## Oryctolagus cuniculus SERPINC1 (Antithrombin-III)

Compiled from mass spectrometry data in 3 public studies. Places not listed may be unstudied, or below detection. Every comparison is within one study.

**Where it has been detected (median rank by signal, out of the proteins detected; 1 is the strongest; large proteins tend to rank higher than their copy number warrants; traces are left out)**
  heart left ventricle  no. 210 of 4300 (1 study)
  liver  no. 600 of 1100 (1 study)
  liver (Oryctolagus cuniculus with Rabbit haemorrhagic disease virus)  no. 830 of 1200 (1 study)

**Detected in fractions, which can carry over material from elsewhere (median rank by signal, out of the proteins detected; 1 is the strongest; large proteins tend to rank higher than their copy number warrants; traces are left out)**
  blood serum, depleted of abundant proteins (Oryctolagus cuniculus with Schistosoma japonicum)  no. 22 of 280 (1 study)
  blood serum, depleted of abundant proteins  no. 25 of 310 (1 study)